# OPG113 mRNA-capping enzyme catalytic subunit, Vaccinia virus

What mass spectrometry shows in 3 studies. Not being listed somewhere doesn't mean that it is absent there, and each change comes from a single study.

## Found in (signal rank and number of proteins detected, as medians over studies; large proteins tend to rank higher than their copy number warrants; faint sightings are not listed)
- THP-1 macrophages (Homo sapiens with Vaccinia virus) — no. 79 of 7200 (1 study)
- HFFF-TERT fibroblasts (Homo sapiens with Vaccinia virus) — no. 200 of 6500 (2 studies, 160 to 250)

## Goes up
- vaccinia virus 4 h vs 18 h mock, in human HFFF-TERT fibroblasts: 3.4-fold (n=3)
- vaccinia virus 6 h vs 18 h mock, in human HFFF-TERT fibroblasts: 7.6-fold (n=3)
- vaccinia virus 8 h vs 18 h mock, in human HFFF-TERT fibroblasts: 10-fold (n=3)
- vaccinia virus 12 h vs 18 h mock, in human HFFF-TERT fibroblasts: 14-fold (n=3); this study has 3 more such comparisons
- MVA infection (2 h) vs mock-infected, in human HFFF-TERT telomerase-immortalised foreskin fibroblasts: 5.5-fold (n=2)
- MVA infection (4 h) vs mock-infected, in human HFFF-TERT telomerase-immortalised foreskin fibroblasts: 7.7-fold (n=2)
- MVA infection (8 h) vs mock-infected, in human HFFF-TERT telomerase-immortalised foreskin fibroblasts: 8.7-fold (n=2)
- MVA infection (12 h) vs mock-infected, in human HFFF-TERT telomerase-immortalised foreskin fibroblasts: 9.9-fold (n=2); this study has 2 more such comparisons
- vvDD-IL15 vaccinia virus infection vs mock, in human PANC-1 pancreatic carcinoma cells: 5.3-fold (n=4)
- vvDD-IL2 vaccinia virus infection vs mock, in human PANC-1 pancreatic carcinoma cells: 4.1-fold (n=4)
- MVA infection (4 h) vs mock-infected (4 h), in PMA-differentiated human THP-1 macrophages: 91-fold (n=2)
- MVA infection (12 h) vs mock-infected (12 h), in PMA-differentiated human THP-1 macrophages: 160-fold (n=2)
- MVA infection with cytosine arabinoside (12 h) vs mock-infected (12 h), in PMA-differentiated human THP-1 macrophages: 150-fold (n=2)
- heat-inactivated MVA (12 h) vs mock-infected (12 h), in PMA-differentiated human THP-1 macrophages: 9.6-fold (n=2)

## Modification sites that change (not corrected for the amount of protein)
- S535 phosphorylation (P04298): vvDD-IL2 vaccinia virus infection vs mock, in human PANC-1 pancreatic carcinoma cells: 17-fold higher (n=4)